# TG 15:1_16:1_16:1

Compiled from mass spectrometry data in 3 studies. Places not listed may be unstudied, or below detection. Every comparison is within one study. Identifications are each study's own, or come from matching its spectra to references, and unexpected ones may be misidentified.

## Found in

22Rv1 cells (Homo sapiens) | 1 study
ear skin (Mus musculus) | 1 study
liver (Mus musculus) | 1 study